Title: Sus scrofa LRRC8D Leucine rich repeat containing 8 VRAC subunit D

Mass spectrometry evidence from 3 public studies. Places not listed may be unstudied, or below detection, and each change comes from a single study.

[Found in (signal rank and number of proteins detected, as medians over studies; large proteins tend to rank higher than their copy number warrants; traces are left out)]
  anterior pituitary cells | rank 2300 of 6400 (1 study)
  kidney | rank 1900 of 3300 (1 study)
  pancreatic ductal organoids | rank 3700 of 8300 (1 study)